## Mus musculus Tyrosine-protein kinase JAK1 (Jak1) [P52332]

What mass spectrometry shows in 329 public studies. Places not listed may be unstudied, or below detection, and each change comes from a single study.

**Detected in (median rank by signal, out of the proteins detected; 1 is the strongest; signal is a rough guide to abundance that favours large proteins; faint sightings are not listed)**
- liver sinusoidal endothelial cells — #190 of 6500 (1 study)
- liver endothelial cells — #180 of 4100 (1 study)
- Hepa 1-6 cells — #390 of 7800 (1 study)
- MIN6 cells — #880 of 8300 (1 study)
- primary neurons — #990 of 9200 (1 study)
- glomeruli — #1200 of 9700 (1 study)
- pulmonary artery smooth muscle cells — #590 of 2200 (1 study)
- pancreas — #1300 of 7900 (1 study)
- cortical astrocytes — #1200 of 6500 (1 study)
- colon epithelial cells — #1200 of 7300 (2 studies, 1000 to 1500)
- mesangial cells — #920 of 3500 (1 study)
- activated B cells — #1400 of 7800 (2 studies, 1400 to 1500)
- visceral adipose tissue — #1400 of 6400 (2 studies, 1100 to 1700)
- naive CD8+ T cells — #1200 of 4700 (2 studies)
- B cells — #1400 of 6000 (3 studies, 340 to 1600)
- glomerular endothelial cells — #1100 of 4000 (1 study)
- subcutaneous adipose tissue — #1400 of 6200 (2 studies, 1100 to 1800)
- natural killer cells — #1200 of 4600 (2 studies, 880 to 1600)
- blood basophils — #1100 of 3700 (1 study)
- ML-1 cells — #1600 of 7000 (1 study)
- lymph node fibroblastic reticular cells — #990 of 2800 (1 study)
- preosteoclasts — #1500 of 5600 (1 study)
- T-cell blasts — #1300 of 4100 (1 study)
- spleen B cells — #1500 of 5900 (2 studies, 1300 to 1800)
- N9 microglia — #1600 of 6300 (1 study)
- pericytes — #1400 of 5000 (1 study)
- blood myeloid cells — #1600 of 6000 (1 study)
- peritoneal exudate cells — #1400 of 4700 (1 study)
- peritoneal mast cells — #1500 of 4700 (1 study)
- naive CD4+ T cells — #1500 of 4200 (2 studies, 780 to 2100)
- skin fibroblasts — #1700 of 5400 (1 study)
- bone marrow inflammatory monocytes — #1900 of 6700 (1 study)
- MH22a cells — #1800 of 6300 (1 study)
- bone marrow-derived macrophages — #1800 of 6100 (9 studies, middle half 1400 to 2800)
- spleen — #1900 of 6600 (11 studies, middle half 1700 to 2300)
- thymus — #2100 of 7800 (3 studies, 1800 to 2300)
- brown adipose tissue — #1900 of 6000 (5 studies, 1800 to 4000)
- CD8+ T cells — #2000 of 6700 (11 studies, middle half 1400 to 2400)
- E0771 cells — #1900 of 6000 (1 study)
- B16-F10 cells — #2200 of 7400 (1 study)
- C2C12 cells — #2200 of 7200 (1 study)
- tenocytes — #2000 of 6200 (1 study)
- kidney glomerulus — #2400 of 8800 (1 study)
- bone marrow neutrophils — #1700 of 4000 (3 studies, 1100 to 2200)
- fibroblasts — #2100 of 6400 (2 studies, 1100 to 3100)
- hepatocytes — #2300 of 7100 (2 studies, 2200 to 2300)
- activated CD4+ T cells — #1800 of 4600 (2 studies, 1100 to 2600)
- CD4+ T cells — #2300 of 7100 (6 studies, 1300 to 2700)
- cortical thymic epithelial cells — #1500 of 2900 (1 study)
- embryonic fibroblasts — #2200 of 6500 (17 studies, middle half 1500 to 2400)
- lung — #2200 of 6300 (15 studies, middle half 1900 to 2700)
- spinal cord macrophages — #2600 of 8400 (1 study)
- hepatoma cells — #2600 of 8600 (1 study)
- diaphragm — #2200 of 6100 (1 study)
- colon epithelium (Mus musculus with Citrobacter rodentium) — #2300 of 6300 (1 study)
- lung tumor — #2100 of 5500 (1 study)
- podocytes — #2200 of 5500 (2 studies, 1200 to 3100)
- splenic red pulp macrophages — #2400 of 6400 (1 study)
- lung neutrophils — #1900 of 4000 (2 studies, 1800 to 2100)
- bone marrow monocytes — #2000 of 4100 (1 study)
- AML12 cells — #2300 of 5800 (2 studies, 2100 to 2500)
- striatum — #2700 of 7700 (2 studies, 2400 to 2900)
- calvarial osteoblasts — #2200 of 4800 (1 study)
- NSC-34 cells — #2500 of 6300 (1 study)
- macrophages — #2300 of 5500 (2 studies, 2000 to 2700)
- adipose tissue — #2600 of 6500 (1 study)
- Ba/F3 cells — #2300 of 4900 (3 studies, 2000 to 3100)
- NIH-3T3 cells — #2400 of 5300 (6 studies, 1600 to 4000)
- bone marrow — #2900 of 7600 (2 studies, 2800 to 3100)
- blood progenitor cells — #3000 of 8300 (1 study)
- bone marrow pro/pre-B cells — #2200 of 4200 (1 study)
- dorsal root ganglion — #3100 of 8800 (2 studies, 3100 to 3200)
- mast cells — #2700 of 6600 (1 study)
- thoracic aorta — #3000 of 7900 (1 study)
- immortalized macrophages — #2400 of 4900 (1 study)
- T cells — #2600 of 6100 (3 studies, 2500 to 4200)
- IMG microglial cells — #3000 of 7700 (2 studies, 2600 to 3400)
- microglia — #2800 of 6100 (6 studies, 2000 to 4300)
- heart left ventricle — #2400 of 4700 (2 studies, 2000 to 2800)
- hippocampus — #2900 of 6500 (11 studies, middle half 2400 to 3800)
- full-grown oocytes — #2300 of 4200 (1 study)
- Th2 cells — #3000 of 7200 (2 studies, 1900 to 4200)
- ovary — #3000 of 6900 (2 studies, 2300 to 3600)
- cytotoxic T cells — #2900 of 6600 (5 studies, 1500 to 3600)
- gonadal white adipocytes — #3200 of 7600 (1 study)
- hippocampal neurons — #3100 of 7300 (2 studies, 3000 to 3300)
- cortical neurons — #3400 of 8600 (1 study)
- Hoxb8-derived macrophages — #2600 of 5100 (2 studies, 2400 to 2900)
- cardiomyocytes — #2800 of 5800 (2 studies)
- AML cells — #2800 of 5600 (1 study)
- subcutaneous white adipose tissue — #3100 of 6900 (2 studies)
- retina — #3200 of 7300 (1 study)
- spinal cord stem cell cultures — #2600 of 4900 (1 study)
- J774A.1 cells — #2900 of 5900 (1 study)
- cultured microglia — #3100 of 7000 (1 study)
- liver — #2900 of 5800 (41 studies, middle half 2200 to 3100)
- brain — #3100 of 6900 (14 studies, middle half 2700 to 4200)
- 3T3-L1 adipocytes — #2100 of 3000 (1 study)
- glomerulus — #2700 of 5100 (4 studies, 1600 to 3100)
- sciatic nerve — #3200 of 7000 (3 studies, 3000 to 3300)
- cardiac outflow tract — #3000 of 6200 (1 study)
- kidney — #3100 of 6600 (12 studies, middle half 2500 to 4500)
- colon — #3700 of 8800 (3 studies, 1100 to 4400)
- Hoxb8-derived neutrophils — #2500 of 3900 (1 study)
- tendon — #2400 of 3600 (1 study)
- cerebral cortex — #3400 of 7200 (3 studies, 1900 to 4500)
- paw skin — #3300 of 6900 (2 studies, 3200 to 3500)
- preCFU-E bone marrow progenitors — #2700 of 4400 (1 study)
- preMegE bone marrow progenitors — #2600 of 4200 (1 study)
- GT1-7 cells — #2500 of 3700 (1 study)
- aorta — #2800 of 4600 (2 studies)
- lymph node T cells — #3500 of 7000 (1 study)
- MutuDC cells — #3300 of 6400 (1 study)
- intestinal epithelial cells — #3600 of 7300 (1 study)
- astrocytes — #3500 of 6800 (2 studies, 3000 to 4000)
- quadriceps muscle — #2900 of 4700 (2 studies, 2500 to 3200)
- lung adenocarcinoma cells — #3200 of 5500 (1 study)
- peritoneal macrophages — #3500 of 6800 (1 study)
- cerebellum — #3500 of 6700 (4 studies, 2600 to 4600)
- MEF cells — #3100 of 5100 (1 study)
- RAW264.7 cells — #3200 of 5500 (2 studies, 2900 to 3500)
- marginal zone B cells — #3000 of 4900 (1 study)
- splenic marginal zone B cells — #3000 of 4900 (1 study)
- right atrium — #3200 of 5500 (2 studies, 3200 to 3300)
- epididymal white adipose tissue — #3400 of 6200 (3 studies, 3100 to 4200)
- dentate gyrus — #3000 of 4700 (1 study)
- alveolar macrophages — #2800 of 4000 (1 study)
- thalamus — #4100 of 8800 (1 study)
- left atrium — #3200 of 5300 (2 studies, 3200 to 3300)
- forebrain — #3900 of 7600 (1 study)
- heart — #3400 of 5900 (6 studies, 1500 to 4000)
- right ventricle — #3200 of 5000 (2 studies, 2900 to 3400)
- pancreatic islets — #4100 of 8400 (3 studies, 2600 to 5600)
- bEnd.3 cells — #3400 of 5600 (1 study)
- round spermatids — #3800 of 7000 (1 study)
- LM3 cells — #3400 of 5800 (1 study)
- cortical GFP-negative cells — #3100 of 4700 (1 study)
- BMA3.1A7 cells — #3400 of 5500 (1 study)
- iKras PDAC cells — #3300 of 5100 (1 study)
- left ventricle — #3300 of 4900 (3 studies, 2800 to 3600)
- activated splenocytes — #3400 of 5000 (1 study)
- embryo head — #4100 of 7400 (1 study)
- testis — #4500 of 8900 (2 studies, 4400 to 4600)
- soleus muscle — #3300 of 4800 (1 study)
- immortalized bone marrow-derived macrophages — #3500 of 5100 (3 studies, 3100 to 3800)
- lung fibroblasts — #4100 of 7100 (1 study)
- mini-oocytes — #3800 of 6000 (1 study)
- intestine — #4500 of 8000 (1 study)
- spermatogonia — #4400 of 7300 (1 study)
- pancreatic cancer cells — #4400 of 7100 (1 study)
- prefrontal cortex — #4100 of 6300 (2 studies, 3800 to 4500)
- brain endothelial cells — #4200 of 6400 (2 studies, 3500 to 4800)
- hematopoietic progenitor cells — #4300 of 6600 (1 study)
- stomach — #4600 of 7700 (3 studies, 3600 to 4800)
- BV-2 cells — #4500 of 7100 (2 studies, 4300 to 4700)
- γδT17 cells — #4100 of 6100 (1 study)
- ileum — #4200 of 6100 (1 study)
- gonadal adipose tissue — #4500 of 6400 (1 study)
- somites — #5000 of 7800 (1 study)
- anterior presomitic mesoderm — #5100 of 7800 (1 study)
- posterior presomitic mesoderm — #5200 of 7800 (1 study)

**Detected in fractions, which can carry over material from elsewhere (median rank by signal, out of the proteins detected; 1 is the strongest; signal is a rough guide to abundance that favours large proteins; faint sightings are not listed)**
- spleen, integral membranes — #120 of 2200 (1 study)
- B16-F1R2 cells, extracellular vesicles — #130 of 1500 (1 study)
- T-cell blasts, T-cell immunological synaptosomes — #210 of 3300 (1 study)
- B16-F1 cells, extracellular vesicles — #160 of 1500 (1 study)
- E0771 LM2 cells, plasma membrane — #370 of 3300 (1 study)
- B16-F10 cells, extracellular vesicles — #260 of 1400 (2 studies, 180 to 340)
- M1 myeloid leukemia cells, cell surface — #190 of 800 (1 study)
- bone marrow-derived macrophages, phagosomes — #340 of 2100 (1 study)
- splenic dendritic cells, plasma membrane — #270 of 1400 (1 study)
- T-cell blasts, exosomes — #540 of 3100 (1 study)
- bone marrow, membranes — #890 of 8500 (1 study)
- primary myoblasts, cytoplasm — #710 of 3800 (1 study)
- RAW264.7 cells, phagosomes — #730 of 2800 (1 study)
- dermal microvascular endothelial cells, extracellular vesicles — #970 of 3300 (1 study)
- heart left ventricle, soluble fraction — #1300 of 5500 (1 study)
- cerebral cortex, synaptoneurosomes — #1700 of 8600 (1 study)
- hippocampus, synaptosomes — #1900 of 8100 (1 study)
- hippocampus, cytosol — #2200 of 7800 (1 study)
- cerebral cortex, synaptosomes — #2200 of 8100 (1 study)
- cerebral cortex, cytosol — #2300 of 8200 (1 study)

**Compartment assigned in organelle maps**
- plasma membrane (UniProt gives endomembrane system) — E14TG2a cells

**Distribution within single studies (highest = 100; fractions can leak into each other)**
- spleen 100, thymus 88, lung 37
- cultured microglia 100, BV-2 cells 37, microglia 20
- spleen 100, bone marrow 72, lung 71, small intestine 41, down to brain 24
- fractions of 4T1 cells: small extracellular vesicles 100, blebbisomes 35, motile vesicles 33, large extracellular vesicles 27, down to 2800 g pellet 5

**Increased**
- 3T3-L1 adipocytes differentiated in culture; Lactobacillus reuteri lysate vs untreated, day 2 of differentiation: 1.6× (n=4)
- 3T3-L1 adipocytes differentiated in culture; Lactobacillus reuteri lysate vs untreated, day 8 of differentiation: 1.7× (n=4)
- interscapular brown adipose tissue of mice; high-fat diet vs normal chow diet: 1.4× (n=4)
- corpus callosum of mice; lysolecithin lesion at 7 dpi vs no injection: 2× (n=4)
- corpus callosum of mice; lysolecithin lesion at 14 dpi vs no injection: 2.1× (n=5)
- neutrophils differentiated from mouse Hoxb8 cells for 4 days vs mouse Hoxb8 cell-derived progenitors, before differentiation; day 4 neutrophils vs day 0 progenitors, control cells: 2.3× (n=3)
- liver of adult male CD2F1 mice; C26 tumour-bearing cachexia vs PBS control, both vehicle-treated: 1.7× (n=4)
- cultured primary mouse mast cells; IL-4 vs untreated: 2.7× (n=4)
- cultured primary mouse mast cells; IgE and IL-4 vs untreated: 2.9× (n=4)
- cultured primary mouse mast cells; IL-4 and IL-33 vs untreated: 3.5× (n=4)
- cultured primary mouse mast cells; IgE, IL-4 and IL-33 vs untreated: 3.7× (n=4)
- mouse embryonic fibroblast (MEF) cells; osmotic stress (sucrose 450 mosm/L, 24 h) vs control medium, both mock transfected: 2.7× (n=5)
- mouse embryonic fibroblast (MEF) cells; osmotic stress (sucrose 450 mosm/L, 24 h) vs control medium, both Bpgm knockdown: 2.5× (n=5)
- MutuDC dendritic cell line from mouse; bafilomycin A1 vs mock: 1.7× (n=3)
- oocytes isolated from mouse ovaries; postnatal day 15 vs day 10: 2.3× (n=6)
- pancreas of mice; cerulein-induced acute pancreatitis vs sham: 1.8× (n=6)
- phagosomes isolated from RAW264.7 mouse macrophages; IFN-γ activation vs resting: 1.5× (n=3)
- RAW264.7-Dox-Cas9 mouse macrophage cells with Cas9 induced by doxycycline; Psmb7 knockout vs ROSA control knockout, untreated: 1.6× (n=3)
- RAW264.7-Dox-Cas9 mouse macrophage cells with Cas9 induced by doxycycline; Psmb7 knockout vs ROSA control knockout, both stimulated with LPS: 1.6× (n=3)
- sorted male germ cells from mouse testis; round spermatids vs late diplotene spermatocytes: 1.7× (n=3)

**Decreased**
- primary B cells from mouse lymph nodes; activated vs naive: 1.6× (n=3)
- B cells purified from lymph nodes of adult C57BL/6 mice; anti-IgM + anti-CD40 + IL-4 (40 h) vs naive: 2.4× (n=3)
- B cells purified from lymph nodes of adult C57BL/6 mice; anti-IgM + IL-4 (40 h) vs naive: 2.1× (n=3)
- primary CD4+ T cells from mice transduced with an empty vector; CD3/CD28 activation for 24 h vs non-stimulated, empty vector: 2× (n=4)
- CD8+ T cells from wild-type mice; CD3/CD28 stimulation for 48 h vs not stimulated, Foxk1 knockout: 1.5× (n=4)
- in vitro activated cytotoxic T lymphocytes from mouse, maintained in IL-2; cycloheximide vs none, during 4.5 h anti-CD3 restimulation, wild type: 3.1× (n=4)
- in vitro activated cytotoxic T lymphocytes from mouse, maintained in IL-2; cycloheximide vs none, during 4.5 h anti-CD3 restimulation, Usp30 knockout: 2× (n=4)
- mouse cytotoxic T lymphocytes (CD8+ effector T cells) expanded in culture; anti-CD3 restimulation (4.5 h) vs IL-2 maintained unstimulated, both untreated: 1.8× (n=4)
- mouse embryonic fibroblasts and early iPSC colonies during reprogramming with Yamanaka factors; day 3 vs day 0 of reprogramming, wild-type: 1.8× (n=3)
- mouse embryonic fibroblasts and early iPSC colonies during reprogramming with Yamanaka factors; day 3 vs day 0 of reprogramming, CYLD-deficient: 1.6× (n=3)
- mouse embryonic fibroblasts with wild-type eIF2α (S/S); 200 nM halofuginone (5 h) vs untreated, in eIF2α S/S cells: 1.7× (n=2)
- mouse embryonic fibroblasts with non-phosphorylatable eIF2α (S51A, A/A); 200 nM halofuginone (5 h) vs untreated, in eIF2α A/A cells: 1.7× (n=2)
- immortalized mouse embryonic fibroblasts; Clpp knockout plus Lonp1 knockdown vs control: quantified only in control (n=3)
- immortalized mouse embryonic fibroblasts; Lonp1 siRNA knockdown vs non-targeting siRNA, both in Clpp knockout cells: quantified only in CLPP KO (n=3)
- epididymal visceral white adipose tissue of mice; 4 weeks high-fat diet then 4 weeks chow vs 8 weeks regular chow: 3.3× (n=5)
- immortalized mouse macrophages with CRISPR MARCKS knockout; LPS (24 h) vs untreated, in MARCKS knockout cells: 1.5× (n=3)
- matrix vesicles isolated from extracellular matrix of MC3T3-E1 mouse osteoblast cultures; day 21 vs day 7 of osteogenic differentiation: 1.3× (n=3)
- CD11b-positive microglia isolated from cerebrum of mice; APP NL-G-F knock-in vs wild type, 12 months old: 1.6× (n=3)
- oocyte-like cells (mini-oocytes) induced in culture from mouse embryonic stem cells vs fully grown oocytes collected from ovaries of mice; 4F mini-oocytes (day 21) vs in vivo fully grown oocytes: 2.9× (n=3)
- oocyte-like cells (mini-oocytes) induced in culture from mouse embryonic stem cells vs fully grown oocytes collected from ovaries of mice; 8F mini-oocytes (day 21) vs in vivo fully grown oocytes: 1.6× (n=3)
- oocytes isolated from mouse ovaries; postnatal day 5 vs day 2: 3.2× (n=6)
- subcutaneous white adipose tissue of male C57BL/6J mice; cold (5 °C) vs thermoneutral (30 °C), 3 weeks: 1.5× (n=5)

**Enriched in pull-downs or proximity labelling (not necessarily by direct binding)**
- streptavidin pull-downs of V5-FZD4-BioID from mouse bEnd.3 brain endothelial cells vs streptavidin pull-downs of GFP-BioID from mouse bEnd.3 brain endothelial cells; FZD4-BioID pull-down vs GFP-BioID pull-down: quantified only in FZD4 bait (n=2)
- Strep-Tactin pull-downs from expanded primary CD4+ T cells of mice; Tim-3-OST pull-down vs wild-type control pull-down, pervanadate for 120 s: quantified only in Tim-3 120 s (n=3)
- Strep-Tactin pull-downs from expanded primary CD4+ T cells of mice; Tim-3-OST pull-down vs wild-type control pull-down, pervanadate for 300 s: quantified only in Tim-3 300 s (n=3)
- acyl-biotin exchange pull-downs from immortalized mouse bone marrow-derived macrophages; hydroxylamine-treated vs no-hydroxylamine control, untreated cells: 11× (n=3)
- acyl-biotin exchange pull-downs from immortalized mouse bone marrow-derived macrophages; hydroxylamine-treated vs no-hydroxylamine control, LPS-stimulated cells: 15× (n=3)
- anti-FLAG pull-downs from conditionally immortalized mouse podocytes (hsMPs) expressing 3XFLAG-tagged protein; 3XFLAG-YAP pull-down vs 3XFLAG-Ruby pull-down: quantified only in YAP bait (n=5)
- anti-FLAG pull-downs from conditionally immortalized mouse podocytes (hsMPs) expressing 3XFLAG-tagged protein; 3XFLAG-TAZ pull-down vs 3XFLAG-Ruby pull-down: quantified only in TAZ bait (n=5)

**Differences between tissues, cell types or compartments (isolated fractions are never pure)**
- extracellular vesicles from mouse 4T1 breast cancer cells; MoVes vs small EVs: 2.7× lower (n=3)
- Mus musculus; kidney vs brain: 1.3× lower (n=2)
- Mus musculus; liver vs brain: 1.4× higher (n=2)
- Mus musculus nuclear extract; lung vs liver, ZT7: 1.8× higher (n=3)
- mouse neural stem cells; nucleus vs whole cell input: 1.7× higher (n=4)
- Mus musculus; pDC vs cDC1: 2.4× higher (n=4)
- Mus musculus T-cell blasts; TIS vs parental cell lysate: 19× higher (n=3)
- Mus musculus T-cell blasts; exosomes vs parental cell lysate: 7.5× higher (n=3)
- Mus musculus T-cell blasts; TIS vs parental cell lysate: 26× higher (n=3)
- Mus musculus T-cell blasts; exosomes vs parental cell lysate: 3.5× higher (n=3)